Carbonate-extracted integral membrane proteins of adult mouse intestine (rows 1–241 of 1935)

Total membranes from adult mouse intestine were washed with sodium carbonate at pH 11, leaving mostly integral membrane proteins. These were solubilized, run briefly on a gel, digested with trypsin and analysed by LC-MS/MS. The study compared calcium-transporting proteins across organs.

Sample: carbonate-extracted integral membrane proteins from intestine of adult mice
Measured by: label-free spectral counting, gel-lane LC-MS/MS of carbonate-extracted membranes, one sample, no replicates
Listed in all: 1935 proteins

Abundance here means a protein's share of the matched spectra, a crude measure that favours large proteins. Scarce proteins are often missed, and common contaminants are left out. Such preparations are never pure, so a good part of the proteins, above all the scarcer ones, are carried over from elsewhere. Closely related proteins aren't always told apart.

Gene	Protein id	Description	Amount (%)	Usual location
Atp1a1	Q8VDN2	Sodium/potassium-transporting ATPase subunit alpha-1	1.2	cell membrane and basolateral cell membrane
Mgam	A0A571BF69	Sucrase-isomaltase, intestinal	0.9	
Anpep	P97449	Aminopeptidase N	0.85	cell membrane
Sis	F8VQM5	Sucrase-isomaltase, intestinal	0.75	
Acsl5	Q8JZR0	Long-chain-fatty-acid--CoA ligase 5	0.49	mitochondrion and endoplasmic reticulum
Lct	F8VPT3	Lactase/phlorizin hydrolase	0.45	
Slc25a5	P51881	ADP/ATP translocase 2	0.43	mitochondrion and membrane
Krt8	P11679	Keratin, type II cytoskeletal 8	0.42	cytoplasm and nucleus
Hspa5	P20029	Endoplasmic reticulum chaperone BiP	0.4	endoplasmic reticulum and melanosome
Slc25a4	P48962	ADP/ATP translocase 1	0.36	mitochondrion and membrane
Myh11	O08638	Myosin-11	0.36	melanosome and cytoplasm
Enpep	P16406	Glutamyl aminopeptidase	0.36	cell membrane
Col6a3	E9PWQ3	Collagen alpha-3(VI) chain	0.33	
Maoa	Q64133	Amine oxidase [flavin-containing] A	0.33	mitochondrion
Dsp	E9Q557	Desmoplakin	0.33	cell junction and desmosome
Myo1a	O88329	Unconventional myosin-Ia	0.33	
Immt	Q8CAQ8	MICOS complex subunit Mic60	0.33	mitochondrion
Canx	P35564	Calnexin	0.32	endoplasmic reticulum and mitochondrion
Cdh17	Q9R100	Cadherin-17	0.31	cell membrane
Myh14	Q6URW6	Myosin-14	0.31	
Rpn1	Q91YQ5	Dolichyl-diphosphooligosaccharide--protein glycosyltransferase subunit 1	0.3	endoplasmic reticulum
Por	P37040	NADPH--cytochrome P450 reductase	0.3	endoplasmic reticulum
Abcd3	P55096	ATP-binding cassette sub-family D member 3	0.3	peroxisome
Plec	Q9QXS1	Plectin	0.29	cytoplasm and cytoskeleton
Myh9	Q8VDD5	Myosin-9	0.29	cytoplasm and cytoskeleton
Slc27a4	Q91VE0	Long-chain fatty acid transport protein 4	0.29	endoplasmic reticulum
Myo7b	Q99MZ6	Unconventional myosin-VIIb	0.29	cytoplasm and cytoskeleton
Flna	Q8BTM8	Filamin-A	0.27	cytoplasm and cell cortex
Actb	P60710	Actin, cytoplasmic 1	0.27	cytoplasm and cytoskeleton
Ace	P09470	Angiotensin-converting enzyme	0.27	cell membrane and cytoplasm
Ace2	Q8R0I0	Angiotensin-converting enzyme 2	0.27	secreted and cell membrane
Mme	Q61391	Neprilysin	0.27	cell membrane
Slc25a3	Q8VEM8	Solute carrier family 25 member 3	0.27	mitochondrion
Cyp3a13	Q64464	Cytochrome P450 3A13	0.26	endoplasmic reticulum and microsome membrane
Hkdc1	Q91W97	Hexokinase HKDC1	0.26	cytoplasm and mitochondrion
Ugt1a7	Q6ZQM8	UDP-glucuronosyltransferase 1A7	0.26	endoplasmic reticulum
Sptbn1	Q62261	Spectrin beta chain, non-erythrocytic 1	0.25	cytoplasm and cytoskeleton
Sgpl1	Q8R0X7	Sphingosine-1-phosphate lyase 1	0.25	endoplasmic reticulum
Rpn2	Q9DBG6	Dolichyl-diphosphooligosaccharide--protein glycosyltransferase subunit 2	0.25	endoplasmic reticulum
Cps1	Q8C196	Carbamoyl-phosphate synthase [ammonia], mitochondrial	0.25	mitochondrion and nucleus
Abcb1a	P21447	ATP-dependent translocase ABCB1	0.24	cell membrane and apical cell membrane
Gpd2	Q64521	Glycerol-3-phosphate dehydrogenase, mitochondrial	0.24	mitochondrion
Atp2a2	O55143	Sarcoplasmic/endoplasmic reticulum calcium ATPase 2	0.24	endoplasmic reticulum and sarcoplasmic reticulum membrane
Vdac1	Q60932	Non-selective voltage-gated ion channel VDAC1	0.24	mitochondrion and cell membrane
Man2a1	P27046	Alpha-mannosidase 2	0.24	Golgi
Sptan1	P16546	Spectrin alpha chain, non-erythrocytic 1	0.23	cytoplasm and cytoskeleton
Dync1h1	Q9JHU4	Cytoplasmic dynein 1 heavy chain 1	0.23	cytoplasm and cytoskeleton
Cyp2c65	Q148B1	unspecific monooxygenase	0.23	
Nomo1	Q6GQT9	BOS complex subunit NOMO1	0.23	endoplasmic reticulum
Ndufs1	Q91VD9	NADH-ubiquinone oxidoreductase 75 kDa subunit, mitochondrial	0.22	mitochondrion
Itgb4	A2A863	Integrin beta-4	0.22	cell membrane and cell junction
Cyp4f14	Q9EP75	Leukotriene-B4 omega-hydroxylase 3	0.22	endoplasmic reticulum and microsome membrane
Atp5f1a	Q03265	ATP synthase F(1) complex subunit alpha, mitochondrial	0.22	mitochondrion and cell membrane
Hspa8	P63017	Heat shock cognate 71 kDa protein	0.22	cytoplasm and melanosome
Krt19	P19001	Keratin, type I cytoskeletal 19	0.22	
Apob	E9Q414	Apolipoprotein B-100	0.22	cytoplasm and secreted
Krt20	Q9D312	Keratin, type I cytoskeletal 20	0.22	
Fmo5	P97872	Flavin-containing monooxygenase 5	0.21	microsome membrane and endoplasmic reticulum
Atp1b1	P14094	Sodium/potassium-transporting ATPase subunit beta-1	0.21	cell membrane and apical cell membrane
Lgals4	Q8K419	Galectin-4	0.21	
Mtarc2	Q922Q1	Mitochondrial amidoxime reducing component 2	0.21	mitochondrion and peroxisome
Nnt	Q61941	NAD(P) transhydrogenase, mitochondrial	0.2	mitochondrion
Cyb5r3	Q9DCN2	NADH-cytochrome b5 reductase 3	0.2	endoplasmic reticulum and mitochondrion
Mttp	O08601	Microsomal triglyceride transfer protein large subunit	0.2	endoplasmic reticulum and Golgi
Acsl1	P41216	Long-chain-fatty-acid--CoA ligase 1	0.2	mitochondrion and peroxisome
Plxnb2	B2RXS4	Plexin-B2	0.2	cell membrane
Dpp4	P28843	Dipeptidyl peptidase 4	0.2	secreted and cell membrane
Slc5a1	Q8C3K6	Sodium/glucose cotransporter 1	0.19	apical cell membrane
Cyp2d26	Q8CIM7	Cytochrome P450 2D26	0.19	endoplasmic reticulum and microsome membrane
Uqcrc1	Q9CZ13	Cytochrome b-c1 complex subunit 1, mitochondrial	0.19	mitochondrion
Atp5pb	Q9CQQ7	ATP synthase peripheral stalk subunit b, mitochondrial	0.19	mitochondrion
Cyp3a11	Q64459	Cytochrome P450 3A11	0.19	endoplasmic reticulum and microsome membrane
Glg1	Q61543	Golgi apparatus protein 1	0.19	cell membrane and Golgi
Lrp1	Q91ZX7	Prolow-density lipoprotein receptor-related protein 1	0.19	cell membrane and membrane
Slc27a2	O35488	Long-chain fatty acid transport protein 2	0.19	endoplasmic reticulum and peroxisome
Ilvbl	Q8BU33	2-hydroxyacyl-CoA lyase 2	0.18	endoplasmic reticulum
Tubb4b	P68372	Tubulin beta-4B chain	0.18	cytoplasm and cytoskeleton
Sacm1l	Q9EP69	Phosphatidylinositol-3-phosphatase SAC1	0.18	endoplasmic reticulum and Golgi
Cyp4v2	Q9DBW0	Cytochrome P450 4V2	0.18	endoplasmic reticulum
Itpr3	P70227	Inositol 1,4,5-trisphosphate-gated calcium channel ITPR3	0.18	endoplasmic reticulum and cytoplasmic vesicle
B4galnt2	Q09199	Beta-1,4 N-acetylgalactosaminyltransferase 2	0.18	Golgi
Slc3a2	P10852	Amino acid transporter heavy chain SLC3A2	0.18	apical cell membrane and cell membrane
Maob	Q8BW75	Amine oxidase [flavin-containing] B	0.18	mitochondrion
Atp8b1	Q148W0	Phospholipid-transporting ATPase IC	0.17	cell membrane and apical cell membrane
Epb41l3	Q9WV92	Band 4.1-like protein 3	0.17	cytoplasm and cytoskeleton
Lmnb1	P14733	Lamin-B1	0.17	nucleus
Ctnnd1	P30999	Catenin delta-1	0.17	cell junction and adherens junction
Mia3	Q8BI84	Transport and Golgi organization protein 1 homolog	0.17	endoplasmic reticulum
Vil1	Q62468	Villin-1	0.17	cytoplasm and cytoskeleton
Mep1b	Q61847	Meprin A subunit beta	0.17	cell membrane and secreted
Des	P31001	Desmin	0.17	cytoplasm and myofibril
Cyp4b1	Q64462	Cytochrome P450 4B1	0.17	endoplasmic reticulum and microsome membrane
Mogat2	Q80W94	2-acylglycerol O-acyltransferase 2	0.17	endoplasmic reticulum and cytoplasm
Naaladl1	Q7M758	Aminopeptidase NAALADL1	0.17	apical cell membrane
Abcd1	P48410	ATP-binding cassette sub-family D member 1	0.16	peroxisome and mitochondrion
Atp5f1b	P56480	ATP synthase F(1) complex catalytic subunit beta, mitochondrial	0.16	mitochondrion
Retsat	Q64FW2	All-trans-retinol 13,14-reductase	0.16	endoplasmic reticulum
Ndufs2	Q91WD5	NADH dehydrogenase [ubiquinone] iron-sulfur protein 2, mitochondrial	0.16	mitochondrion
Emc1	Q8C7X2	ER membrane protein complex subunit 1	0.16	endoplasmic reticulum
Atp13a1	Q9EPE9	Endoplasmic reticulum transmembrane helix translocase	0.16	endoplasmic reticulum
Aldh3a2	P47740	Aldehyde dehydrogenase family 3 member A2	0.16	membrane and microsome membrane
Ehd1	Q9WVK4	EH domain-containing protein 1	0.16	recycling endosome membrane and early endosome membrane
Erlin2	Q8BFZ9	Erlin-2	0.16	endoplasmic reticulum
Abcc3	B2RX12	ATP-binding cassette sub-family C member 3	0.16	basolateral cell membrane and basal cell membrane
Ckap4	Q8BMK4	Cytoskeleton-associated protein 4	0.16	endoplasmic reticulum and cell membrane
Ndufv1	Q91YT0	NADH dehydrogenase [ubiquinone] flavoprotein 1, mitochondrial	0.16	mitochondrion
Slc3a1	Q91WV7	Amino acid transporter heavy chain SLC3A1	0.16	cell membrane and apical cell membrane
Fasn	P19096	Fatty acid synthase	0.16	cytoplasm and melanosome
Epcam	Q99JW5	Epithelial cell adhesion molecule	0.15	lateral cell membrane and cell junction
Myo1d	Q5SYD0	Unconventional myosin-Id	0.15	cytoplasm and perikaryon
Ehhadh	Q9DBM2	Peroxisomal bifunctional enzyme	0.15	peroxisome
Uqcrc2	Q9DB77	Cytochrome b-c1 complex subunit 2, mitochondrial	0.15	mitochondrion
Vdac2	Q60930	Non-selective voltage-gated ion channel VDAC2	0.15	mitochondrion and membrane
Itgb1	P09055	Integrin beta-1	0.15	cell membrane and cell projection
Acaa2	Q8BWT1	3-ketoacyl-CoA thiolase, mitochondrial	0.15	mitochondrion
Esyt1	Q3U7R1	Extended synaptotagmin-1	0.15	endoplasmic reticulum and cell membrane
Slc25a12	Q8BH59	Electrogenic aspartate/glutamate antiporter SLC25A12, mitochondrial	0.15	mitochondrion
Gna11	P21278	Guanine nucleotide-binding protein subunit alpha-11	0.15	cell membrane and cytoplasm
Tm9sf2	P58021	Transmembrane 9 superfamily member 2	0.14	endosome membrane and Golgi
Afg3l2	Q8JZQ2	Mitochondrial inner membrane m-AAA protease component AFG3L2	0.14	mitochondrion
Letm1	Q9Z2I0	Mitochondrial proton/calcium exchanger protein	0.14	mitochondrion
Lman1	Q9D0F3	Protein ERGIC-53	0.14	endoplasmic reticulum and Golgi
Vapa	Q9WV55	Vesicle-associated membrane protein-associated protein A	0.14	endoplasmic reticulum and cell membrane
Galnt7	Q80VA0	N-acetylgalactosaminyltransferase 7	0.14	Golgi
Cpt1a	P97742	Carnitine O-palmitoyltransferase 1, liver isoform	0.14	mitochondrion
Npc1l1	Q6T3U4	NPC1-like intracellular cholesterol transporter 1	0.14	apical cell membrane and cell membrane
Slmap	Q3URD3	Sarcolemmal membrane-associated protein	0.14	cell membrane and sarcolemma
Pld1	Q9Z280	Phospholipase D1	0.14	cytoplasm and perinuclear region
Cyp3a25	O09158	Cytochrome P450 3A25	0.14	endoplasmic reticulum and microsome membrane
Ugt2b34	Q8K154	UDP-glucuronosyltransferase	0.14	
Bcap31	Q61335	B-cell receptor-associated protein 31	0.14	endoplasmic reticulum
Cltc	Q68FD5	Clathrin heavy chain 1	0.14	cytoplasmic vesicle membrane and membrane
Slc12a7	Q9WVL3	Solute carrier family 12 member 7	0.14	cell membrane
Tomm70	Q9CZW5	Mitochondrial import receptor subunit TOM70	0.14	mitochondrion
Ctnna1	P26231	Catenin alpha-1	0.14	cytoplasm and cytoskeleton
Eef1a1	P10126	Elongation factor 1-alpha 1	0.14	cytoplasm and nucleus
P4hb	P09103	Protein disulfide-isomerase	0.14	endoplasmic reticulum and melanosome
Cyc1	Q9D0M3	Cytochrome c1, heme protein, mitochondrial	0.14	mitochondrion
Slc12a2	P55012	Solute carrier family 12 member 2	0.14	basolateral cell membrane
Ano6	Q6P9J9	Anoctamin-6	0.14	cell membrane
Tfrc	Q62351	Transferrin receptor protein 1	0.14	cell membrane and melanosome
Anxa13	Q99JG3	Annexin A13	0.14	apical cell membrane and cell membrane
Slc25a24	Q8BMD8	Mitochondrial adenyl nucleotide antiporter SLC25A24	0.14	mitochondrion
Cnnm4	Q69ZF7	Metal transporter CNNM4	0.13	cell membrane
Tuba1b	P05213	Tubulin alpha-1B chain	0.13	cytoplasm and cytoskeleton
Itga6	Q61739	Integrin alpha-6	0.13	cell membrane
Faah	O08914	Fatty-acid amide hydrolase 1	0.13	endoplasmic reticulum and Golgi
Stt3a	P46978	Dolichyl-diphosphooligosaccharide--protein glycosyltransferase subunit STT3A	0.13	endoplasmic reticulum
Slc15a1	Q9JIP7	Solute carrier family 15 member 1	0.13	apical cell membrane
Ehd2	Q8BH64	EH domain-containing protein 2	0.13	cell membrane and membrane
Phb2	O35129	Prohibitin-2	0.13	mitochondrion and cytoplasm
Ddost	O54734	Dolichyl-diphosphooligosaccharide--protein glycosyltransferase 48 kDa subunit	0.13	endoplasmic reticulum
Mogs	Q80UM7	Mannosyl-oligosaccharide glucosidase	0.13	endoplasmic reticulum
Sec61a1	P61620	Protein transport protein Sec61 subunit alpha isoform 1	0.13	endoplasmic reticulum
H2-K1	P01901	H-2 class I histocompatibility antigen, K-B alpha chain	0.13	membrane
Mia2	Q91ZV0	Melanoma inhibitory activity protein 2	0.13	endoplasmic reticulum
Rpl4	Q9D8E6	Large ribosomal subunit protein uL4	0.13	cytoplasm
Hsd17b11	Q9EQ06	Estradiol 17-beta-dehydrogenase 11	0.13	endoplasmic reticulum and lipid droplet
Alpi	F8VPQ6	Alkaline phosphatase	0.13	
Cyp2b10	P12791	Cytochrome P450 2B10	0.13	endoplasmic reticulum and microsome membrane
Clca4b	Q3UW98	Chloride channel accessory 4B	0.13	
Stt3b	Q3TDQ1	Dolichyl-diphosphooligosaccharide--protein glycosyltransferase subunit STT3B	0.13	endoplasmic reticulum
Abcc2	Q8VI47	ATP-binding cassette sub-family C member 2	0.13	apical cell membrane
Mpp1	P70290	55 kDa erythrocyte membrane protein	0.13	cell membrane and cell projection
Ctnnb1	Q02248	Catenin beta-1	0.13	cytoplasm and nucleus
Ndufa9	Q9DC69	NADH dehydrogenase [ubiquinone] 1 alpha subcomplex subunit 9, mitochondrial	0.13	mitochondrion
Man1a1	P45700	Mannosyl-oligosaccharide 1,2-alpha-mannosidase IA	0.13	Golgi
Gapdh	P16858	Glyceraldehyde-3-phosphate dehydrogenase	0.13	cytoplasm and cytosol
Mcu	Q3UMR5	Calcium uniporter protein, mitochondrial	0.13	mitochondrion
St3gal4	Q91Y74	CMP-N-acetylneuraminate-beta-galactosamide-alpha-2,3-sialyltransferase 4	0.13	Golgi
Rpl3	P27659	Large ribosomal subunit protein uL3	0.12	nucleus and nucleolus
Itga3	Q62470	Integrin alpha-3	0.12	cell membrane and cell projection
Eef2	P58252	Elongation factor 2	0.12	cytoplasm and nucleus
Col6a2	Q02788	Collagen alpha-2(VI) chain	0.12	secreted and extracellular space
Myo6	Q64331	Unconventional myosin-VI	0.12	Golgi and nucleus
Aadac	Q99PG0	Arylacetamide deacetylase	0.12	endoplasmic reticulum and microsome membrane
Col6a4	A2AX52	Collagen alpha-4(VI) chain	0.12	secreted and extracellular space
Abhd6	Q8R2Y0	Monoacylglycerol lipase ABHD6	0.12	late endosome membrane and lysosome
Myof	Q69ZN7	Myoferlin	0.12	cell membrane and nucleus
Prxl2a	Q9CYH2	Peroxiredoxin-like 2A	0.12	cytoplasm and secreted
Rps27a	P62983	Ubiquitin-ribosomal protein eS31 fusion protein	0.12	cytoplasm and nucleus
Ly75	Q60767	Lymphocyte antigen 75	0.12	membrane
Col6a1	Q04857	Collagen alpha-1(VI) chain	0.12	secreted and extracellular space
Mtch2	Q791V5	Mitochondrial carrier homolog 2	0.12	mitochondrion
Rab1a	P62821	Ras-related protein Rab-1A	0.12	Golgi and endoplasmic reticulum
Ugt2a3	Q8BWQ1	UDP-glucuronosyltransferase 2A3	0.12	membrane
Kiaa0319l	Q8K135	Dyslexia-associated protein KIAA0319-like protein	0.12	cytoplasmic granule membrane and Golgi
Mtco2	P00405	Cytochrome c oxidase subunit 2	0.12	mitochondrion
Asah2	Q9JHE3	Neutral ceramidase	0.12	cell membrane and membrane raft
Vim	P20152	Vimentin	0.12	cytoplasm and cytoskeleton
Gnai2	P08752	Guanine nucleotide-binding protein G(i) subunit alpha-2	0.11	cytoplasm and cytoskeleton
Tm9sf3	Q9ET30	Transmembrane 9 superfamily member 3	0.11	membrane
Igf2r	Q07113	Cation-independent mannose-6-phosphate receptor	0.11	Golgi and endosome membrane
Tap2	P36371	Antigen peptide transporter 2	0.11	endoplasmic reticulum
Tgm2	P21981	Protein-glutamine gamma-glutamyltransferase 2	0.11	cytoplasm and cytosol
Phb1	P67778	Prohibitin 1	0.11	mitochondrion and nucleus
Pfkp	Q9WUA3	ATP-dependent 6-phosphofructokinase, platelet type	0.11	cytoplasm
Hadha	Q8BMS1	Trifunctional enzyme subunit alpha, mitochondrial	0.11	mitochondrion
Nbas	E9Q411	Neuroblastoma amplified sequence	0.11	
Atad3a	Q925I1	ATPase family AAA domain-containing protein 3A	0.11	mitochondrion
Pigr	O70570	Polymeric immunoglobulin receptor	0.11	cell membrane and secreted
Soat2	O88908	Sterol O-acyltransferase 2	0.11	endoplasmic reticulum
Hsd17b12	O70503	Very-long-chain 3-oxoacyl-CoA reductase	0.11	endoplasmic reticulum
Rhoa	Q9QUI0	Transforming protein RhoA	0.11	cell membrane and cytoplasm
Dhrs1	Q99L04	Dehydrogenase/reductase SDR family member 1	0.11	endoplasmic reticulum
Ptprc	P06800	Receptor-type tyrosine-protein phosphatase C	0.11	cell membrane and membrane raft
Slc4a1	P04919	Band 3 anion transport protein	0.11	cell membrane and basolateral cell membrane
Uqcrb	Q9D855	Cytochrome b-c1 complex subunit 7	0.11	mitochondrion
Atp5pd	Q9DCX2	ATP synthase peripheral stalk subunit d, mitochondrial	0.11	mitochondrion
Etfdh	Q921G7	Electron transfer flavoprotein-ubiquinone oxidoreductase, mitochondrial	0.11	mitochondrion
Ncln	Q8VCM8	BOS complex subunit NCLN	0.11	endoplasmic reticulum
B4galnt1	Q09200	Beta-1,4 N-acetylgalactosaminyltransferase 1	0.11	Golgi
H4c1	P62806	Histone H4	0.11	nucleus and chromosome
Enpp3	Q6DYE8	Ectonucleotide pyrophosphatase/phosphodiesterase family member 3	0.1	cell membrane and apical cell membrane
Slc25a10	Q9QZD8	Mitochondrial dicarboxylate carrier	0.1	mitochondrion
Cyp2s1	Q9DBX6	Cytochrome P450 2S1	0.1	endoplasmic reticulum and microsome membrane
Ccdc47	Q9D024	PAT complex subunit CCDC47	0.1	endoplasmic reticulum and rough endoplasmic reticulum membrane
Pnpla6	Q3TRM4	Patatin-like phospholipase domain-containing protein 6	0.1	endoplasmic reticulum
Mlec	Q6ZQI3	Malectin	0.1	endoplasmic reticulum
Slc25a11	Q9CR62	Mitochondrial 2-oxoglutarate/malate carrier protein	0.1	mitochondrion
Ephx1	Q9D379	Epoxide hydrolase 1	0.1	microsome membrane and endoplasmic reticulum
Treh	Q9JLT2	Trehalase	0.1	cell membrane
Cdh1	P09803	Cadherin-1	0.1	cell junction and adherens junction
Enpp7	Q3TIW9	Ectonucleotide pyrophosphatase/phosphodiesterase family member 7	0.1	cell membrane
Cox4i1	P19783	Cytochrome c oxidase subunit 4 isoform 1, mitochondrial	0.1	mitochondrion
Gpat3	Q8C0N2	Glycerol-3-phosphate acyltransferase 3	0.1	endoplasmic reticulum
Golim4	Q8BXA1	Golgi integral membrane protein 4	0.1	Golgi and endosome membrane
Pdia3	P27773	Protein disulfide-isomerase A3	0.1	endoplasmic reticulum and melanosome
H2bc4	Q6ZWY9	Histone H2B type 1-C/E/G	0.1	nucleus and chromosome
Slc4a4	O88343	Electrogenic sodium bicarbonate cotransporter 1	0.1	basolateral cell membrane and cell membrane
Rrbp1	Q99PL5	Ribosome-binding protein 1	0.1	endoplasmic reticulum
Aoc3	O70423	Amine oxidase [copper-containing] 3	0.099	cell membrane
Acta2	P62737	Actin, aortic smooth muscle	0.099	cytoplasm and cytoskeleton
Dnajc13	D4AFX7	DnaJ heat shock protein family (Hsp40) member C13	0.099	
Ogdh	Q60597	2-oxoglutarate dehydrogenase complex component E1	0.099	mitochondrion and nucleus
Atl2	Q6PA06	Atlastin-2	0.099	endoplasmic reticulum
Trpm4	Q7TN37	Transient receptor potential cation channel subfamily M member 4	0.099	cell membrane and endoplasmic reticulum
Sfxn1	Q99JR1	Sideroflexin-1	0.099	mitochondrion
Sptlc2	P97363	Serine palmitoyltransferase 2	0.099	endoplasmic reticulum
Cdhr5	Q8VHF2	Cadherin-related family member 5	0.099	apical cell membrane and cell projection
Xpnpep2	B1AVD1	Xaa-Pro aminopeptidase 2	0.096	cell membrane

Digestive enzymes of the enterocyte brush border are prominent: sucrase-isomaltase, aminopeptidase N, lactase, ACE2 and neprilysin, together with the microvillar myosins Myo1a and Myo7b. Smooth muscle myosin (Myh11) comes from the muscular layers of the gut wall.